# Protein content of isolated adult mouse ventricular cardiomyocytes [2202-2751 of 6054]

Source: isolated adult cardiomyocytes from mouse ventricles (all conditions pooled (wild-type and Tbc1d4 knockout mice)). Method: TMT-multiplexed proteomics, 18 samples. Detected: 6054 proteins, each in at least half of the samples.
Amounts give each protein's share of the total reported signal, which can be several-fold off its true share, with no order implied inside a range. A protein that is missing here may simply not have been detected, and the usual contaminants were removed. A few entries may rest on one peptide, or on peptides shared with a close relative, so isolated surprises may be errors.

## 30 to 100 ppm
* Aak1
* Abcd1
* Abcf3
* Abhd14b
* Acbd3
* Actr1b
* Add1
* Adprs
* Agfg1
* Aifm2
* Antxr2
* Appl2
* Aqp1
* Arf6
* Arl3
* Arl6
* Armc8
* Armt1
* Arpc5
* Arvcf
* Asah1
* Aspscr1
* Ate1
* Atp6v1a
* Atp6v1d
* Atp6v1h
* B2m
* Bag1
* Baz1b
* Bche
* Bsdc1
* Bub3
* Ccdc22
* Ccdc25
* Ccs
* Cdc37l1
* Cdh13
* Cdk5rap3
* Cert1
* Chchd2
* Cherp
* Chmp3
* Ciao3
* Clta
* Cmtr1
* Cnot1
* Coasy
* Cog7
* Commd3
* Cops8
* Crot
* Csnk2b
* Cutc
* Cyb5a
* Cyp27a1
* Cyth1
* D2hgdh
* Dazap1
* Dcun1d1
* Dis3l2
* Dnajc5
* Dpp9
* Drg2
* Edf1
* Eef1e1
* Efl1
* Eif1
* Eif3e
* Eif4a3
* Eif4g3
* Elp1
* Emc3
* Enah
* Epdr1
* Erlec1
* Esyt2
* Exoc1
* Exoc2
* Exoc7
* Fadd
* Faf2
* Fam98b
* Fbxo6
* Fga
* Fmo1
* Fnta
* Fuca2
* Fv1
* Fxr2
* Galt
* Gfer
* Gmfb
* Gmppb
* Gna11
* Gna13
* Gnb5
* Gng5
* Gns
* Gpam
* Grb14
* H2ac4
* H2ax
* Hax1
* Hcfc1
* Hdac6
* Herc4
* Hnrnpdl
* Hook1
* Hpcal1
* Hsd17b7
* Htatsf1
* Igbp1
* Iigp1
* Ik
* Impa2
* Ist1
* Jph1
* Kif16b
* Klhl31
* Kpna4
* Kpna6
* L3hypdh
* Lamtor1
* Lemd2
* Lhpp
* Lin7c
* Lipe
* Lrrc2
* Lsm14a
* Lypla2
* Magi3
* Manf
* Map1lc3b
* Mapkapk3
* Mbnl1
* Metap1
* Mgst3
* Micos10
* Mien1
* Minpp1
* Mlf1
* Mlf2
* Mrm1
* Mrm3
* Mrpl17
* Mrpl21
* Mrps11
* Mrps14
* Mrps18b
* Mrps2
* Mta1
* Mtatp6
* Mtrex
* Mtrf1
* Mtrf1l
* Mtrfr
* Myg1
* Myh4
* Naa25
* Nars2
* Nek9
* Ngly1
* Nid2
* Nln
* Nolc1
* Nt5c2
* Nudt19
* Nup54
* Nup88
* Ogfr
* Opa3
* Osgepl1
* Ostf1
* Otud4
* P4ha1
* P4ha2
* Pabpn1
* Parva
* Pde1c
* Pde2a
* Pdha2
* Pecam1
* Pepd
* Pfkfb1
* Pfn2
* Pgm3
* Pigt
* Pir
* Pithd1
* Pkn2
* Plcg1
* Plin5
* Pln
* Polrmt
* Pon2
* Ppat
* Ppcs
* Prkcsh
* Prpf31
* Psmb6
* Psme3
* Ptcd1
* Ptgds
* Ptms
* Ptpmt1
* Ptprm
* Ptrh2
* Pycr3
* Pygl
* Q6PIU9
* Q91V76
* Rab3ip
* Rangap1
* Rap2c
* Rbbp7
* Rbm8a
* Rbpms2
* Retreg1
* Rgs6
* Rilpl1
* Rnf114
* Rnf123
* Rpia
* Rps21
* Rps24
* Rps26
* Rps6ka3
* Rptor
* Sbf1
* Scamp1
* Scfd2
* Scn5a
* Scyl2
* Sec13
* Sephs2
* Sepsecs
* Septin4
* Serpinb1a
* Serpinc1
* Sf3a2
* Sh2d4a
* Shank3
* Skic8
* Slc12a2
* Slc12a4
* Slc20a2
* Slc25a34
* Slc25a46
* Slc25a51
* Slc27a4
* Smpdl3a
* Snf8
* Sntb2
* Snx3
* Son
* Srp14
* Srp9
* Ssr1
* Ssr4
* Stau2
* Stk38l
* Strn
* Stx17
* Stx8
* Styxl2
* Sub1
* Sumo2
* Sun1
* Synj2bp
* Tagln
* Tamm41
* Taok1
* Tapt1
* Tbc1d4
* Tdrd3
* Thumpd1
* Timm29
* Timmdc1
* Tiprl
* Tma7
* Tmcc1
* Tmed9
* Tmem186
* Tmem223
* Tmem30a
* Tmem43
* Tmem70
* Tmod2
* Tnks1bp1
* Tns2
* Tom1l2
* Tomm34
* Tpmt
* Trappc6b
* Triap1
* Trmt1l
* Ttc1
* Ttll12
* U2af1
* U2surp
* Ube2d3
* Ube2f
* Ubfd1
* Ubl4a
* Ubr3
* Ubxn4
* Uchl1
* Ufm1
* Urod
* Vat1
* Vps26b
* Vps29
* Vps33a
* Washc2
* Wdr37
* Wdsub1
* Xpo7
* Xrn1
* Ybx3
* Znf207
* Znf512
* Zng1

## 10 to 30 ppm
* A2m
* Abhd6
* Acly
* Actc1
* Adi1
* Agpat5
* Akap12
* Akap8l
* Alpl
* Ankfy1
* Anxa1
* Aplp2
* Aprt
* Arhgap1
* Arih1
* Atg3
* Atp9a
* Bccip
* Bles03
* Bnip3
* Card19
* Carm1
* Caskin2
* Ccn1
* Cd63
* Cd81
* Cdc23
* Cdc34
* Chtop
* Clptm1
* Cmc1
* Cmc2
* Cnst
* Cope
* Copz1
* Coq8b
* Cpne1
* Csrp1
* Ctbp1
* Dcp1a
* Dcun1d2
* Ddi2
* Dguok
* Dnajc10
* Dnajc2
* Dnajc8
* Dock7
* Dock9
* Dusp23
* Egln1
* Ehbp1
* Eif2s3y
* Elac2
* Epm2aip1
* Epn1
* Eps15
* Ergic3
* Erlin1
* Ero1a
* Fastkd2
* Fcho2
* Fdx2
* Fgg
* Fkbp9
* Fmo2
* Gabarap
* Gcc2
* Gga1
* Git1
* Gnb2
* Golga1
* Gtpbp1
* Gtpbp4
* Gvin1
* H1-3
* Habp4
* Hacl1
* Hdgfl2
* Higd1a
* Hnrnpa0
* Hsd17b12
* Hspb3
* Hypk
* Iah1
* Jmy
* Kank3
* Kif1b
* Kifbp
* Limd1
* Lmf1
* Lrba
* Lrrc1
* Lrrc10
* Lrrc40
* Luc7l2
* Luc7l3
* Lyrm2
* Map1b
* Map3k5
* Marcks
* Micall1
* Mindy2
* Mmgt1
* Mob4
* Mospd1
* Mpst
* Mpv17
* Mrpl18
* Mrpl20
* Mrpl9
* Mrps16
* Mrps6
* Mterf3
* Mthfs
* Mycbp
* Naa35
* Naga
* Nkiras2
* Nmi
* Noa1
* Nrbp1
* Nt5c
* Nudcd3
* Nudt16
* Nudt21
* Nudt5
* Osbpl11
* Osgep
* P33monox
* Paip1
* Pald1
* Palm
* Parl
* Pde12
* Pdf
* Pelo
* Pex14
* Pfas
* Pgrmc2
* Phospho1
* Pin4
* Pip4k2b
* Pkia
* Plekha6
* Podxl
* Pon3
* Ppm1l
* Prdx4
* Prkacb
* Prorp
* Prp4k
* Prpsap1
* Psmb2
* Ptk2
* Pus1
* Pxmp2
* Pycard
* Q8WUR0
* Rab28
* Rab35
* Rabgap1l
* Rabgef1
* Rae1
* Rap1gap2
* Rb1cc1
* Rbm17
* Rhoa
* Rhob
* Rigi
* Rilp
* Rnf20
* Rpl36a
* Rplp1
* Rps20
* Rragc
* Sap18
* Sarnp
* Scrn2
* Sephs1
* Sgpl1
* Sik3
* Slc25a40
* Slc2a4
* Slc9a1
* Smad4
* Sncg
* Spag7
* Spcs3
* Sra1
* Srrm1
* Srsf6
* Srsf7
* Stam
* Stard7
* Stat5b
* Stbd1
* Stradb
* Strip2
* Stt3b
* Stx18
* Szrd1
* Tbce
* Tcp11l2
* Timm10b
* Timm17a
* Tm9sf4
* Tmem11
* Tnfaip8
* Tomm40l
* Top3b
* Trim7
* Tubb6
* Txndc12
* Uap1
* Ube2r2
* Ubqln4
* Ubr2
* Ufsp2
* Ulk3
* Uros
* Vamp5
* Vps18
* Vps50
* Vti1b
* Wdfy1
* Wnk2
* Znf22
* Zw10